Mus musculus Glyctk, Glycerate kinase

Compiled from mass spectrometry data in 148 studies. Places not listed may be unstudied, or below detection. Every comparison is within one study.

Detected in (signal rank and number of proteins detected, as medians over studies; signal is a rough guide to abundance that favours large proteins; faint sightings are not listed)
• hepatocytes | #680 of 3900 (5 studies, 470 to 2700)
• kidney tubules | #850 of 6100 (2 studies, 810 to 900)
• primary hepatocytes | #800 of 4900 (2 studies, 550 to 1100)
• liver | #790 of 4500 (95 studies, middle half 640 to 1000)
• kidney | #1000 of 4800 (28 studies, middle half 790 to 1500)
• kidney cortex | #640 of 1700 (1 study)
• sperm | #1300 of 3800 (2 studies, 1100 to 1600)
• glomerulus | #2000 of 6200 (4 studies, 780 to 2800)
• CD4+ T cells | #3000 of 7100 (3 studies, 2700 to 4900)
• kidney glomerulus | #4100 of 8800 (1 study)
• CD8+ T cells | #3700 of 6800 (2 studies, 3600 to 3900)
• striatum | #4200 of 7000 (2 studies, 3400 to 5100)
• round spermatids | #4300 of 7000 (1 study)
• brain | #5200 of 8600 (4 studies, 4500 to 6800)
• subcutaneous adipose tissue | #5600 of 8700 (1 study)
• testis | #5700 of 8400 (1 study)
• MIN6 cells | #5700 of 8300 (1 study)
• visceral adipose tissue | #6000 of 8700 (1 study)

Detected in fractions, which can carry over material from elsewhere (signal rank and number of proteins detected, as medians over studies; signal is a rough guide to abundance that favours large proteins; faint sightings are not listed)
• liver, mitochondria | #320 of 1800 (6 studies, 280 to 540)
• liver, nuclear extract | #610 of 6500 (1 study)
• kidney, mitochondria | #300 of 1600 (1 study)
• kidney, nuclear extract | #690 of 7200 (1 study)
• liver, extracellular matrix | #520 of 2800 (1 study)
• liver, cytoplasm | #860 of 6600 (1 study)
• liver, membranes | #910 of 3500 (1 study)

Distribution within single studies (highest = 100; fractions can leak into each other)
• liver 100, kidney 90, brain 10
• kidney 100
• liver 100, kidney 80, brain 28
• kidney 100, liver 98, heart 5, gonadal adipose tissue 4, down to stomach 2

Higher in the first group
• 4 weeks vs 1 week of age — brain of C57BL/6J mice — 1.9x (n=9)
• 4 weeks vs 1 week of age — kidney of C57BL/6J mice — 2.9x (n=10)
• NPLC0393 vs no NPLC0393, both with CCl4 — liver of male C57BL/6 mice — 1.3x (n=3)
• zygotene vs leptotene spermatocytes — sorted male germ cells from mouse testis — 1.8x (n=3)
• cold (5 °C) vs thermoneutral (30 °C), 3 weeks — subcutaneous white adipose tissue of male C57BL/6J mice — 1.6x (n=5)

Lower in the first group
• Myc knockout vs control — splenic follicular B cells from mice, sorted and activated in culture with anti-IgM and IL-4 for 24 h — 1.7x (n=3)
• LPS and IL-4 (24 h) vs naive — CD19+ B cells sorted from lymph nodes of adult C57BL/6 mice — 2.8x (n=3)
• TLR9 ligand added vs none, in wild-type B cells stimulated with anti-IgM and anti-CD40 — splenic CD23+ B cells from mice, purified and stimulated in vitro — 1.6x (n=4)
• TLR9 ligand added vs none, in Rock1 knockout B cells stimulated with anti-IgM and anti-CD40 — splenic CD23+ B cells from mice, purified and stimulated in vitro — 1.6x (n=4)
• anti-CD40 (40 h) vs naive — B cells purified from lymph nodes of adult C57BL/6 mice — 2.3x (n=3)
• anti-CD40 + IL-4 (40 h) vs naive — B cells purified from lymph nodes of adult C57BL/6 mice — 3.6x (n=3)
• anti-IgM (40 h) vs naive — B cells purified from lymph nodes of adult C57BL/6 mice — 4.6x (n=3)
• anti-IgM + anti-CD40 (40 h) vs naive — B cells purified from lymph nodes of adult C57BL/6 mice — 6.7x (n=3); this study has 2 more such comparisons
• Ant2 knockout vs wild type — CD8 T cells from spleen of mice — quantified only in Wild type (n=5)
• CD3/CD28 stimulation for 48 h vs not stimulated, Foxk1 knockout — CD8+ T cells from wild-type mice — 4.1x (n=4)
• wild-type C. rodentium-attached cells (6 dpi) vs uninfected — EpCAM+ colonic epithelial cells sorted from distal colon of C57BL/6 mice — 2.2x (n=3)
• CRM12 C. rodentium-attached cells (6 dpi) vs uninfected — EpCAM+ colonic epithelial cells sorted from distal colon of C57BL/6 mice — 1.7x (n=3)
• unilateral ureteral obstruction vs sham operation — kidney of adult mice — 27x (n=5)
• CCl4 vs olive oil control — liver of male C57BL/6 mice — 1.4x (n=3)
• liver-specific Lonp1 knockout vs wild type — liver of mice — 1.7x (n=3)

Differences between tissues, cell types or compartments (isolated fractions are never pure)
• kidney vs brain — Mus musculus — 9x higher (n=2)
• kidney vs brain — Mus musculus — 2.8x higher (n=2)
• kidney vs liver, ZT10 — Mus musculus nuclear extract — 2.2x lower (n=3)
• liver vs brain — Mus musculus — 10x higher (n=2)
• liver vs brain — Mus musculus — 3.6x higher (n=2)
• lung vs kidney — Mus musculus — quantified only in kidney (n=3)
• lung vs liver, ZT7 — Mus musculus nuclear extract — 45x lower (n=3)
• lung vs liver, ZT10 — Mus musculus nuclear extract — quantified only in Liver ZT10 (n=3)